Proteins co-purifying with TAP-tagged Lsm7 from Saccharomyces cerevisiae, compared with a total cell extract

Lsm7 belongs to two related heptameric rings. Together with Lsm1 it forms the cytoplasmic Lsm1-7 complex that promotes mRNA decapping, and together with Lsm8 it forms the nuclear Lsm2-8 complex that binds U6 snRNA in the spliceosome. TAP-tagged Lsm7 was purified from yeast lysates on IgG beads and compared with a separately measured total protein extract.

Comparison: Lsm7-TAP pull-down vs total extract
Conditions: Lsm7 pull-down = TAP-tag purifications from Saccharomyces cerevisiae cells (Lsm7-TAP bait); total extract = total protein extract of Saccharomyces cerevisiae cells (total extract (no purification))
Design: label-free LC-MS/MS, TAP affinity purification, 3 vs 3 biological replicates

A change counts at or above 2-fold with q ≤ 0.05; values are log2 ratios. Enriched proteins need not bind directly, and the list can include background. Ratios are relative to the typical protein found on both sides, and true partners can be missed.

Of 615 proteins compared, 84 were enriched.

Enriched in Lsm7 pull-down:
symbol	protein name	log2 ratio
LSM1	LSM1-LSM7 complex subunit LSM1	+13.6
LSM2	LSM complex subunit LSM2	+12.8
LSM6	LSM complex subunit LSM6	+12.5
LSM4	LSM complex subunit LSM4	+11.5
DCP2	m7GpppN-mRNA hydrolase	+11.4
PAT1	Deadenylation-dependent mRNA-decapping factor PAT1	+11.2
PRP6	Pre-mRNA-splicing factor 6	+9.9
LSM5	LSM complex subunit LSM5	+9.8
GIS2	Zinc finger protein GIS2	+9.8
NAM7	ATP-dependent helicase NAM7	+9.8
PRP8	Pre-mRNA-splicing factor 8	+9.8
IRC20	Uncharacterized ATP-dependent helicase IRC20	+9.2
SCD6	Protein SCD6	+8.8
SMD3	Small nuclear ribonucleoprotein Sm D3	+8.7
RRS1	Regulator of ribosome biosynthesis	+8.4
DHH1	ATP-dependent RNA helicase DHH1	+8.3
PRP28	Pre-mRNA-splicing ATP-dependent RNA helicase PRP28	+8.0
DCP1	mRNA-decapping enzyme subunit 1	+8.0
BRR2	Pre-mRNA-splicing helicase BRR2	+7.8
RPP1A	Large ribosomal subunit protein P1A	+7.7
OAF1	Oleate-activated transcription factor 1	+7.6
REX4	RNA exonuclease 4	+7.3
SAD1	Pre-mRNA-splicing factor SAD1	+7.2
XRN1	5'-3' exoribonuclease 1	+6.8
NPL3	Serine/arginine (SR)-type shuttling mRNA binding protein NPL3	+6.4
SNU114	Pre-mRNA-splicing factor SNU114	+6.4
YMR074C	Uncharacterized protein YMR074C	+6.2
DET1	Broad-range acid phosphatase DET1	+6.2
HRR25	Casein kinase I homolog HRR25	+6.1
DED1	ATP-dependent RNA helicase DED1	+5.8
DYN1	Dynein heavy chain, cytoplasmic	+5.4
HRK1	Serine/threonine-protein kinase HRK1	+5.3
DEF1	RNA polymerase II degradation factor 1	+5.1
PBY1	Probable tubulin--tyrosine ligase PBY1	+5.1
SSD1	Protein SSD1	+4.9
GBP2	Serine/arginine (SR)-type shuttling mRNA binding protein GBP2	+4.9
RPC40	DNA-directed RNA polymerases I and III subunit RPAC1	+3.8
RPT5	26S proteasome regulatory subunit 6A	+3.8
UTP9	U3 small nucleolar RNA-associated protein 9	+3.6
RSP5	E3 ubiquitin-protein ligase RSP5	+3.3
HTB2/HTB1	Histone H2B.2	+3.1
RPL24B	Large ribosomal subunit protein eL24B	+2.7
TEF1	Elongation factor 1-alpha	+2.2

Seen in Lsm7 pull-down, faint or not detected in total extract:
gene	name	replicates detected
LSM7	LSM complex subunit LSM7	3/3
PRP3	U4/U6 small nuclear ribonucleoprotein PRP3	3/3
PRP4	U4/U6 small nuclear ribonucleoprotein PRP4	3/3
LSM8	LSM2-LSM8 complex subunit LSM8	3/3
EDC3	Enhancer of mRNA-decapping protein 3	3/3
PRP31	Pre-mRNA-processing factor 31	3/3
SMB1	Small nuclear ribonucleoprotein-associated protein B	3/3
SMD1	Small nuclear ribonucleoprotein Sm D1	3/3
TSL1	Trehalose synthase complex regulatory subunit TSL1	3/3
SNU66	66 kDa U4/U6.U5 small nuclear ribonucleoprotein component	3/3
SMX3	Small nuclear ribonucleoprotein F	3/3
RPS29B	Small ribosomal subunit protein uS14B	3/3
YLR307C-A	Uncharacterized protein YLR307C-A	3/3
SNF2	Transcription regulatory protein SNF2	3/3
HIS3	Imidazoleglycerol-phosphate dehydratase	3/3
HHT1	Histone H3	3/3
MCY1	Putative mitochondrial cysteine synthase	3/3
MSB1	Morphogenesis-related protein MSB1	3/3
RPL42B/RPL42A	Large ribosomal subunit protein eL42B	3/3
RIM1	Single-stranded DNA-binding protein RIM1, mitochondrial	3/3
NHP2	H/ACA ribonucleoprotein complex subunit NHP2	3/3
HSF1	Heat shock transcription factor	3/3
RPS29A	Small ribosomal subunit protein uS14A	3/3
SNU23	23 kDa U4/U6.U5 small nuclear ribonucleoprotein component	3/3
SME1	Small nuclear ribonucleoprotein E	3/3
LSM12	Protein LSM12	3/3
PDX1	Pyruvate dehydrogenase complex protein X component, mitochondrial	3/3
FPR4	FK506-binding protein 4	3/3
PRP38	Pre-mRNA-splicing factor 38	3/3
RPB8	DNA-directed RNA polymerases I, II, and III subunit RPABC3	3/3
NMD4	Nonsense-mediated decay protein 4	3/3
CBC2	Nuclear cap-binding protein subunit 2	3/3
WHI3	Protein WHI3	3/3
HHO1	Histone H1	3/3
RFA2	Replication factor A protein 2	3/3
RPL37A	Large ribosomal subunit protein eL37A	3/3
SSA4	Heat shock protein SSA4	3/3
RCL1	rRNA processing protein RCL1	3/3
DOP1	Protein DOP1	3/3
VTC1	Vacuolar transporter chaperone complex subunit 1	3/3
RPB11	DNA-directed RNA polymerase II subunit RPB11	3/3

Both complexes are recovered. One set is the cytoplasmic decay factors Lsm1, Pat1, Dcp2, Dcp1, Dhh1 and Xrn1. The other set, seen only or strongly enriched in the purification, is Lsm8 and the U4/U6.U5 tri-snRNP (Prp3, Prp4, Prp31, Prp8, Brr2, Snu114, Snu66, Snu23 and the Sm proteins SmB1, SmD1, SmD3 and SmF).